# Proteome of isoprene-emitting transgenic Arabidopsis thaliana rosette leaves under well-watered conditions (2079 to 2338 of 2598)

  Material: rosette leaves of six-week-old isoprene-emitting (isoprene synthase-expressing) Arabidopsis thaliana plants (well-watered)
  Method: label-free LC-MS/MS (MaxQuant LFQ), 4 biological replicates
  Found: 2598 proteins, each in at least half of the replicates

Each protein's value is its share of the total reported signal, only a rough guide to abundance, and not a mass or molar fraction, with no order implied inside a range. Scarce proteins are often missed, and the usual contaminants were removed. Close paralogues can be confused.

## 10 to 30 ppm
AAO (L-ascorbate oxidase) [Q8LPL3]; AAP19-1/AAP19-2 (AP-1 complex subunit sigma-1) [Q8LEZ8]; ACA10 (Calcium-transporting ATPase 10, plasma membrane-type) [Q9SZR1]; ACA11 (Putative calcium-transporting ATPase 11, plasma membrane-type) [Q9M2L4]; ACBP6 (Acyl-CoA-binding domain-containing protein 6) [P57752]; AED1 (Aspartyl protease AED1) [Q9LEW3]; AIG2LD (AIG2-like protein D) [A8MRP2]; AKR4C10/AKR4C8 (Aldo-keto reductase family 4 member C10) [Q84TF0]; ALDH3H1 (Aldehyde dehydrogenase family 3 member H1) [Q70DU8]; AMT2 (Ammonium transporter 2) [Q9M6N7].
APL3 (Glucose-1-phosphate adenylyltransferase large subunit 3, chloroplastic) [P55231]; APR2/APR3/APR1 (5'-adenylylsulfate reductase 2, chloroplastic) [P92981]; APUM5 (Pumilio homolog 5) [Q9LJX4]; ARA1 (L-arabinokinase) [O23461]; ARASP (Membrane metalloprotease ARASP, chloroplastic) [O80885]; ARP7 (Actin-related protein 7) [Q8L4Y5]; At1g14650 (Probable splicing factor 3A subunit 1) [Q8RXF1]; At1g18060 (Uncharacterized protein) [AT1G18060]; At1g21630 (Calcium-binding EF hand family protein) [AT1G21630]; At1g27030 (2-oxoadipate dioxygenase/decarboxylase) [AT1G27030].
At1g29700 ((thale cress) hypothetical protein) [AT1G29700]; At1g53430 (Probable LRR receptor-like serine/threonine-protein kinase At1g53430) [C0LGG8]; At1g56580 ((thale cress) hypothetical protein) [AT1G56580]; At1g64650 (Molybdate-anion transporter) [AT1G64650]; At1g65230 (Transmembrane protein, putative (DUF2358)) [AT1G65230]; AT1G65540.1; At1g73110 (Ribulose bisphosphate carboxylase/oxygenase activase, chloroplastic) [AT1G73110]; At1g73180 (Eukaryotic translation initiation factor 2A) [AT1G73180]; At1g75680 (Endoglucanase 10) [Q8LCP6]; At2g05830 (Methylthioribose-1-phosphate isomerase) [Q9ZUG4].
At2g23820 (5'-deoxynucleotidase) [AT2G23820]; At2g25970 (K Homology domain-containing protein) [AT2G25970]; At2g27730 (Uncharacterized protein At2g27730, mitochondrial) [Q9ZUX4]; At2g33845 (Expressed protein) [AT2G33845]; At2g34810 (Berberine bridge enzyme-like 16) [O64745]; AT2G35660.1; At2g36835 ((thale cress) hypothetical protein) [AT2G36835]; At2g40600 (Appr-1-p processing enzyme family protein) [AT2G40600]; At2g43180 (Phosphoenolpyruvate carboxylase family protein) [AT2G43180]; At2g47640 (Small nuclear ribonucleoprotein Sm D2) [AT2G47640].
At2g47970 (NPL4-like protein 2) [O82264]; At3g01920 (Threonylcarbamoyl-AMP synthase) [AT3G01920]; At3g04830 (ER membrane protein complex subunit 2) [AT3G04830]; AT3G05000.1; At3g05900 (Uncharacterized protein) [AT3G05900]; At3g07010 (Probable pectate lyase 8) [Q9M8Z8]; At3g18860 (Transducin family protein / WD-40 repeat family protein) [AT3G18860]; AT3G22950.2; At3g27570 (AT3g27570/MMJ24_12) [AT3G27570]; At3g28270 (UPF0496 protein At3g28270) [Q9LHD9].
At3g49470 (Nascent polypeptide-associated complex subunit alpha-like protein 2) [Q94JX9]; At3g50270 (HXXXD-type acyl-transferase family protein) [AT3G50270]; At3g53970 (Probable proteasome inhibitor) [Q9M330]; At3g56060 (Glucose-methanol-choline oxidoreductase N-terminal domain-containing protein) [AT3G56060]; At3g56130 (Lipoyl-binding domain-containing protein) [AT3G56130]; At3g59840 (Allyl alcohol dehydrogenase-like protein) [AT3G59840]; At3g60340 (Palmitoyl-protein thioesterase 1) [AT3G60340]; At4g01700 (Glycoside hydrolase family 19 catalytic domain-containing protein) [AT4G01700]; At4g10000 (Thioredoxin family protein) [AT4G10000]; AT4G12290.1.
At4g12980 (Cytochrome b561 and DOMON domain-containing protein At4g12980) [Q9SV71]; AT4G17720.1; AT4G20760.1; At4g23730 (glucose-6-phosphate 1-epimerase) [AT4G23730]; At4g32940 (Vacuolar-processing enzyme gamma-isozyme) [Q39119]; At4g35360 (Pantothenate kinase) [AT4G35360]; At4g38690 ((thale cress) hypothetical protein) [AT4G38690]; AT4G38810.2; At4g39150 (AT4g39150/T22F8_50) [AT4G39150]; At5g04420 (Acyl-CoA-binding domain-containing protein) [AT5G04420].
AT5G08060.1; At5g16400 (Thioredoxin F2, chloroplastic) [Q9XFH9]; At5g22620 (Probable 2-carboxy-D-arabinitol-1-phosphatase) [Q9FNJ9]; At5g24710 (Uncharacterized protein At5g24710) [AT5G24710]; At5g27390 (PsbP C-terminal domain-containing protein) [AT5G27390]; At5g35680 (Eukaryotic translation initiation factor 4C) [AT5G35680]; AT5G38530.1 (TSBtype2); At5g38830 (Cysteine--tRNA ligase 2, cytoplasmic) [B3LFA4]; At5g42220 (AT5g42220/K5J14_2) [AT5G42220]; At5g44400 (Berberine bridge enzyme-like 26) [Q9FKU8].
At5g44500 (Small nuclear ribonucleoprotein-associated protein) [AT5G44500]; At5g45020 (AT5g45020/K21C13_21) [AT5G45020]; At5g55610 (Isopentenyl-diphosphate delta-isomerase) [AT5G55610]; At5g61510 (Probable quinone oxidoreductase) [AT5G61510]; At5g63180 (Probable pectate lyase 22) [Q93Z25]; At5g64380 (fructose-bisphosphatase) [AT5G64380]; At5g64460 (Phosphoglycerate mutase-like protein 1) [Q9FGF0]; ATAB2 (Protein TAB2 homolog, chloroplastic) [Q9SFB3]; BGAL1 (Beta-galactosidase 1) [Q9SCW1]; BIG2 (Brefeldin A-inhibited guanine nucleotide-exchange protein 2) [Q9LZX8].
BON2/BON1 (Protein BONZAI 2) [Q5S1W2]; CAND7 (Protein CANDIDATE G-PROTEIN COUPLED RECEPTOR 7) [F4JY11]; CCB2 (Protein COFACTOR ASSEMBLY OF COMPLEX C SUBUNIT B CCB2, chloroplastic) [Q9FJ81]; CFIS2 (Pre-mRNA cleavage factor Im 25 kDa subunit 2) [Q8GXS3]; CHS (Chalcone synthase) [P13114]; CITRX (Thioredoxin-like protein CITRX, chloroplastic) [Q9M7X9]; CLPC2 (Chaperone protein ClpC2, chloroplastic) [Q9SXJ7]; CML50 (Probable calcium-binding protein CML50) [Q9FYE4]; COX5B-2 (Cytochrome c oxidase subunit 5b-2, mitochondrial) [Q9SSB8]; CP12-2 (Calvin cycle protein CP12-2, chloroplastic) [Q9LZP9].
CPSF73-I (Cleavage and polyadenylation specificity factor subunit 3-I) [Q9C952]; CRRSP55 (Cysteine-rich repeat secretory protein 55) [Q9LV60]; CSI1 (Protein CELLULOSE SYNTHASE INTERACTIVE 1) [F4IIM1]; CSN4 (COP9 signalosome complex subunit 4) [Q8L5U0]; CSN5A (COP9 signalosome complex subunit 5a) [Q8LAZ7]; CSP3 (Cold shock domain-containing protein 3) [Q94C69]; CTPA1 (Carboxyl-terminal-processing peptidase 1, chloroplastic) [F4KHG6]; CXE5 (Probable carboxylesterase 5) [Q9FX94]; CYOP (Probable cytosolic oligopeptidase A) [Q949P2]; CYP21-4 (Peptidyl-prolyl cis-trans isomerase CYP21-4) [Q9C835].
CYP71B23 (Cytochrome P450 71B23) [Q9LTM0]; CYSD2 (Bifunctional L-3-cyanoalanine synthase/cysteine synthase D2) [Q9SXS7]; DAPB3 (Dihydrodipicolinate reductase-like protein CRR1, chloroplastic) [Q9FJ82]; DEK3 (DEK domain-containing chromatin-associated protein 3) [Q9SUA1]; DLD (D-lactate dehydrogenase [cytochrome], mitochondrial) [Q94AX4]; DRP1C (Phragmoplastin DRP1C) [Q8LF21]; DRT102 (DNA damage-repair/toleration protein DRT102) [Q05212]; ECH (Golgi apparatus membrane protein-like protein ECHIDNA) [Q8LEK2]; ENT1 (Equilibrative nucleotide transporter 1) [Q8VXY7]; EXL4 (Protein EXORDIUM-like 4) [Q9FY71].
FAAH (Fatty acid amide hydrolase) [Q7XJJ7]; FAD7 (sn-2 acyl-lipid omega-3 desaturase (ferredoxin), chloroplastic) [P46310]; FAP3 (Fatty-acid-binding protein 3, chloroplastic) [Q9C8L2]; FAX1 (Protein FATTY ACID EXPORT 1, chloroplastic) [Q93V66]; FER (Receptor-like protein kinase FERONIA) [Q9SCZ4]; FKBP20-2 (Peptidyl-prolyl cis-trans isomerase FKBP20-2, chloroplastic) [Q0WRJ7]; FMOGS-OX3 (Flavin-containing monooxygenase FMO GS-OX3) [Q9SXE1]; FSD1 (Superoxide dismutase [Fe] 1, chloroplastic) [P21276]; FTSH11 (ATP-dependent zinc metalloprotease FTSH 11, chloroplastic/mitochondrial) [Q9FGM0]; FTSH3 (ATP-dependent zinc metalloprotease FTSH 3, mitochondrial) [Q84WU8].
GDPD5 (Glycerophosphodiester phosphodiesterase GDPD5) [Q9C907]; GLL23 (Inactive GDSL esterase/lipase-like protein 23) [Q8W4H8]; GLU2 (Ferredoxin-dependent glutamate synthase 2, chloroplastic) [Q9T0P4]; GLUTRBP (Glutamyl-tRNA reductase-binding protein, chloroplastic) [Q9LU39]; GPT1 (Glucose-6-phosphate/phosphate translocator 1, chloroplastic) [Q9M5A9]; GSTU16 (Glutathione S-transferase U16) [Q9XIF8]; HDT2 (Histone deacetylase HDT2) [Q56WH4]; HEMA1 (Glutamyl-tRNA reductase 1, chloroplastic) [P42804]; HISN3 (1-(5-phosphoribosyl)-5-[(5-phosphoribosylamino)methylideneamino] imidazole-4-carboxamide isomerase HISN3, chloroplastic) [O82782]; HOP1 (Hsp70-Hsp90 organizing protein 1) [Q9LNB6].
HSP70-14 (Heat shock 70 kDa protein 14) [Q9S7C0]; HST (Homogentisate solanesyltransferase, chloroplastic) [Q1ACB3]; IVD (Isovaleryl-CoA dehydrogenase, mitochondrial) [Q9SWG0]; KEA3 (K(+) efflux antiporter 3, chloroplastic) [Q9M0Z3]; KLCR1 (Protein KINESIN LIGHT CHAIN-RELATED 1) [O81629]; LESV (Protein LIKE EARLY STARVATION, chloroplastic) [Q5EAH9]; LPAT1 (1-acyl-sn-glycerol-3-phosphate acyltransferase LPAT1, chloroplastic) [Q8GXU8]; LRR-RLK (Probable leucine-rich repeat receptor-like serine/threonine-protein kinase At3g14840) [C0LGN2]; LRX3 (Leucine-rich repeat extensin-like protein 3) [Q9T0K5]; LTP7 (Non-specific lipid-transfer protein 7) [Q9ZUK6].
LUT2 (Lycopene epsilon cyclase, chloroplastic) [Q38932]; MDAR4 (Monodehydroascorbate reductase 4, peroxisomal) [Q9LK94]; MENB (1,4-dihydroxy-2-naphthoyl-CoA synthase, peroxisomal) [Q8GYN9]; Mge2 (GrpE protein homolog 2, mitochondrial) [Q8LB47]; MORF2 (Multiple organellar RNA editing factor 2, chloroplastic) [O22793]; MPC4 (Mitochondrial pyruvate carrier 4) [O49636]; MSSP1 (Monosaccharide-sensing protein 1) [Q96290]; NCER2 (Neutral ceramidase 2) [Q304B9]; ndhA (NAD(P)H-quinone oxidoreductase subunit 1, chloroplastic) [Q37165]; NTF2 (Nuclear transport factor 2) [Q9FME2].
NUDT2 (Nudix hydrolase 2) [Q94B74]; NUP155 (Nuclear pore complex protein NUP155) [F4HXV6]; OVA7 (Serine--tRNA ligase, chloroplastic/mitochondrial) [Q8RWT8]; PANK2 (Pantothenate kinase 2) [Q8L5Y9]; PAP10 (Purple acid phosphatase 10) [Q9SIV9]; PDIL2-3 (Protein disulfide-isomerase 2-3) [O48773]; PDLP3 (Plasmodesmata-located protein 3) [O22784]; PES1 (Phytyl ester synthase 1, chloroplastic) [Q9ZVN2]; PFD6 (Prefoldin subunit 6) [Q2HIK4]; PFK7/PFK3 (ATP-dependent 6-phosphofructokinase 7) [Q9C5J7].
PIN3 (Auxin efflux carrier component 3) [Q9S7Z8]; PLC1 (Phosphoinositide phospholipase C 1) [Q39032]; PSAT2 (Phosphoserine aminotransferase 2, chloroplastic) [Q9SHP0]; PTP1 (Protein-tyrosine-phosphatase PTP1) [O82656]; PYD2 (Dihydropyrimidinase) [Q9FMP3]; RABA1F (Ras-related protein RABA1f) [Q9FJH0]; RABA2C/RABA2B/RABA2D (Ras-related protein RABA2c) [Q96283]; RABG3E (Ras-related protein RABG3e) [Q9XI98]; RACK1C (Small ribosomal subunit protein RACK1x) [Q9LV28]; RAD52-2 (DNA repair RAD52-like protein 2, chloroplastic) [Q9FIJ4].
RFNR1/RFNR2 (Ferredoxin--NADP reductase, root isozyme 1, chloroplastic) [Q9M0V6]; RHON1 (Rho-N domain-containing protein 1, chloroplastic) [Q94K75]; RLM3 (Disease resistance protein RLM3) [Q9FT77]; RPL18AC (Large ribosomal subunit protein eL20x) [Q9LUD4]; RPL36AA (Large ribosomal subunit protein eL42z/eL42y) [O23290]; RPN9A (26S proteasome non-ATPase regulatory subunit 13 homolog A) [Q8RWF0]; rpoB (DNA-directed RNA polymerase subunit beta) [P50546]; RTNLB8 (Reticulon-like protein B8) [Q9SS37]; SAM2 (S-adenosylmethionine synthase 2) [P17562]; SCPL11 (Serine carboxypeptidase-like 11) [Q2V465].
SCPL25 (Serine carboxypeptidase-like 25) [Q8L9Y0]; SCPL8 (Serine carboxypeptidase-like 8) [Q8RUW5]; SEC221 (25.3 kDa vesicle transport protein SEC22-1) [Q94AU2]; SEC23B (Protein transport protein SEC23 B) [Q8H0S3]; SEC24B (Protein transport protein SEC24 B) [Q9M291]; SEC3A/SEC3B (Exocyst complex component SEC3A) [Q9SX85]; SEC6 (Exocyst complex component SEC6) [Q94AI6]; SH3P1 (SH3 domain-containing protein 1) [Q9C865]; SKL1 (Probable inactive shikimate kinase like 1, chloroplastic) [Q9LW20]; SOT11 (Cytosolic sulfotransferase 11) [Q8RV79].
SPS4 (Sucrose-phosphate synthase 4) [F4JLK2]; SR1IP1 (BTB/POZ domain-containing protein SR1IP1) [Q66GP0]; SRK2G/SRK2H (Serine/threonine-protein kinase SRK2G) [P43292]; SSL3 (Protein STRICTOSIDINE SYNTHASE-LIKE 3) [Q8VWF6]; STR16 (Thiosulfate sulfurtransferase 16, chloroplastic) [Q39129]; TATB (Sec-independent protein translocase protein TATB, chloroplastic) [Q9XH75]; TET8 (Tetraspanin-8) [Q8S8Q6]; TH1 (Thiamine biosynthetic bifunctional enzyme TH1, chloroplastic) [Q5M731]; TIC56 (Protein TIC 56, chloroplastic) [Q7Y1W1]; TIF3K1 (Eukaryotic translation initiation factor 3 subunit K) [Q9SZA3].
TIM23-2 (Mitochondrial import inner membrane translocase subunit TIM23-2) [Q38820]; TMN1 (Transmembrane 9 superfamily member 1) [Q940G0]; TMN11 (Transmembrane 9 superfamily member 11) [Q9FYQ8]; TMN7 (Transmembrane 9 superfamily member 7) [Q9LIC2]; TOM2A (Tobamovirus multiplication protein 2A) [Q9C5W7]; TPLATE (Protein TPLATE) [F4J8D3]; TRS130 (Trafficking protein particle complex II-specific subunit 130 homolog) [F4K0C4]; UBA2 (Ubiquitin-activating enzyme E1 2) [P92974]; UBP1C/UBP1A (Oligouridylate-binding protein 1C) [Q9LJH8]; UBP6/UBP7 (Ubiquitin carboxyl-terminal hydrolase 6) [Q949Y0].
UPL2 (E3 ubiquitin-protein ligase UPL2) [Q8H0T4]; UROS (Uroporphyrinogen-III synthase, chloroplastic) [O48721]; USP (UDP-sugar pyrophosphorylase) [Q9C5I1]; UXS1 (UDP-glucuronic acid decarboxylase 1) [Q8VZC0]; VAMP711 (Vesicle-associated membrane protein 711) [O49377]; VSR1 (Vacuolar-sorting receptor 1) [P93026]; YKT61 (VAMP-like protein YKT61) [Q9ZRD6]; YSL6 (Probable metal-nicotianamine transporter YSL6) [Q6R3K6].

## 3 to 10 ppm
ADT2 (Arogenate dehydratase/prephenate dehydratase 2, chloroplastic) [Q9SSE7]; AHASS2 (Acetolactate synthase small subunit 2, chloroplastic) [Q9FFF4]; AT1G16850.1; At1g71840 (Transducin family protein / WD-40 repeat family protein) [AT1G71840]; At2g21860 (At2g21860/F7D8.18) [AT2G21860]; At2g45640 (Histone deacetylase complex subunit SAP18) [O64644]; At3g29185 (Uncharacterized protein At3g29185) [AT3G29185]; At3g60440 (Phosphoglycerate mutase family protein) [AT3G60440]; AT4G14420.1.
At5g07340 (Calnexin homolog 2) [Q38798]; At5g11900 (Translation machinery-associated protein 22) [AT5G11900]; At5g16590 (Probable inactive receptor kinase At5g16590) [Q9FMD7]; At5g17190 (Endoplasmic reticulum transmembrane protein) [AT5G17190]; At5g27410 (Branched-chain-amino-acid aminotransferase-like protein 2) [Q9ASR4]; At5g48370 (HotDog ACOT-type domain-containing protein) [AT5G48370]; CBL3/CBL2 (Calcineurin B-like protein 3) [Q8LEM7]; CSP1 (Cold shock protein 1) [O65639]; CYP89A9 (Cytochrome P450 89A9) [Q9SRQ1].
DJ1D (Protein DJ-1 homolog D) [Q9M8R4]; EDS1 (Protein EDS1) [Q9SU72]; EMB2731 (ER membrane protein complex subunit 8/9 homolog) [Q9FG71]; GAUT1 (Polygalacturonate 4-alpha-galacturonosyltransferase) [Q9LE59]; NHL12 (NDR1/HIN1-like protein 12) [Q9SJ54]; PHOS32 (Universal stress protein PHOS32) [Q8VYN9]; RABE1A (Ras-related protein RABE1a) [O24466]; RAD23C (Ubiquitin receptor RAD23c) [Q84L31]; RPL13AD (Large ribosomal subunit protein uL13w) [Q9FKC0].
SEC24C (Protein transport protein SEC24 C) [Q9M081]; SOBIR1 (Leucine-rich repeat receptor-like serine/threonine/tyrosine-protein kinase SOBIR1) [Q9SKB2]; SPS2 (Solanesyl diphosphate synthase 2, chloroplastic) [Q76FS5]; SPT6 (Transcription elongation factor SPT6 homolog) [A8MS85]; SUFE1 (SufE-like protein 1, chloroplastic/mitochondrial) [Q84W65].